## Complement factor B (Cfb) in Rattus norvegicus [G3V615]

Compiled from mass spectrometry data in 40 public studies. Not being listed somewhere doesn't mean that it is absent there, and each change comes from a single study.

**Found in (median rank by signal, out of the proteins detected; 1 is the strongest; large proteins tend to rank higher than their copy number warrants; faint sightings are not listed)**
- bronchoalveolar lavage fluid: rank 24 of 470 (1 study)
- cerebrospinal fluid: rank 42 of 730 (2 studies, 26 to 59)
- blood plasma: rank 40 of 210 (2 studies, 38 to 43)
- skin: rank 86 of 780 (1 study)
- urine: rank 160 of 1900 (1 study)
- right atrium: rank 400 of 5700 (1 study)
- left atrium: rank 400 of 5600 (1 study)
- right ventricle: rank 590 of 5300 (1 study)
- left ventricle: rank 620 of 5400 (1 study)
- liver microtissues: rank 250 of 880 (1 study)
- neurointermediate lobe of pituitary: rank 930 of 7400 (2 studies, 650 to 1200)
- lung: rank 910 of 5100 (1 study)
- blood: rank 510 of 1400 (1 study)
- heart: rank 910 of 3200 (6 studies, 750 to 1100)
- periodontal ligament: rank 410 of 600 (1 study)
- thymus: rank 1000 of 3800 (1 study)
- liver: rank 1300 of 3600 (4 studies, 990 to 1500)
- submandibular gland: rank 1500 of 4700 (1 study)
- PC12 cells: rank 1400 of 3900 (1 study)
- colon: rank 1100 of 1800 (1 study)
- biotube graft: rank 1100 of 1600 (1 study)
- kidney: rank 2400 of 6500 (2 studies, 2100 to 2700)
- cultured neuronal cells: rank 2400 of 6300 (1 study)
- trigeminal ganglion: rank 2200 of 4800 (1 study)
- prostate: rank 2000 of 3900 (1 study)
- frontal cortex: rank 2800 of 6700 (1 study)
- skeletal muscle: rank 2400 of 3400 (1 study)
- hippocampus: rank 3700 of 8500 (2 studies, 3300 to 4200)
- cerebellum molecular layer: rank 3000 of 5100 (1 study)
- testis: rank 2800 of 4400 (2 studies, 2200 to 3500)
- spinal cord: rank 3700 of 7100 (1 study)
- cerebellar white matter: rank 3100 of 4900 (1 study)

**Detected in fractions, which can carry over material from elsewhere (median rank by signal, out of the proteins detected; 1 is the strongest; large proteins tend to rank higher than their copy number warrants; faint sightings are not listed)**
- blood plasma, depleted of abundant proteins: rank 38 of 230 (2 studies, 37 to 39)
- cultured neuronal cells, culture medium: rank 240 of 2900 (1 study)

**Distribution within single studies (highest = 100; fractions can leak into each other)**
- lung 100, skeletal muscle 24, kidney 23, testis 15

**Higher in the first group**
- left ventricular myocardium of adult male Sprague-Dawley rats | 4 h after 13.5 min ischemia-reperfusion vs early time point, without preconditioning | 2.2× (n=8)
- spinal cord of adult Sprague-Dawley rats | cryoapplication spinal cord injury site vs intact (15 h) | 8.1× (n=2)

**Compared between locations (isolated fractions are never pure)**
- Rattus norvegicus | lung vs kidney | 4.1× higher (n=4)